## Methyl-accepting chemotaxis protein McpA (mcpA), Pseudomonas putida

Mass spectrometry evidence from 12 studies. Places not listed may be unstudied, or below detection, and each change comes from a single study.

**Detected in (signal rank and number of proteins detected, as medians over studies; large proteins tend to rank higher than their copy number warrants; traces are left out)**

- cultured cells  #1000 of 2000 (11 studies, middle half 800 to 1200)

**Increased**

- 48 h vs 8 h in deepwell plates, in Pseudomonas putida KT2440 engineered strain 2595: 1.8-fold (n=3)

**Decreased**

- isoprenol vs no isoprenol, in Pseudomonas putida KT2440 strain HGL0496 cultured in M9 glucose medium: 2.5-fold (n=3)
- isoprenol vs no isoprenol, in Pseudomonas putida KT2440 strain HGL0500 cultured in M9 glucose medium: 2.4-fold (n=3)
- isoprenol vs no isoprenol, in Pseudomonas putida KT2440 strain HGL0640 cultured in M9 glucose medium: 4.3-fold (n=3)
- evolved strain LSM1 vs parental strain JE3692, both in glucose minimal medium, in cells of engineered Pseudomonas putida KT2440 strains: quantified only in Parental glucose (n=4)
- evolved strain LSM1 vs parental strain JE3692, both in high sugar mixture medium, in cells of engineered Pseudomonas putida KT2440 strains: quantified only in Parental sugar mix (n=4)